## rsmE Ribosomal RNA small subunit methyltransferase E, Bacillus subtilis

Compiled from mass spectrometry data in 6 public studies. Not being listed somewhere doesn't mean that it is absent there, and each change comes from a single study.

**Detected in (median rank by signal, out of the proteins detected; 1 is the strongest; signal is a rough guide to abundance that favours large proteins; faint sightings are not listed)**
cultured cells	rank 850 of 1700 (5 studies, 790 to 1100)
pellicle biofilm	rank 1200 of 2500 (1 study)

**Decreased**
20 h vs 8 h of biofilm growth [pellicle biofilm of Bacillus subtilis NCIB 3610]: 1.9-fold (n=3)
32 h vs 8 h of biofilm growth [pellicle biofilm of Bacillus subtilis NCIB 3610]: 2.2-fold (n=3)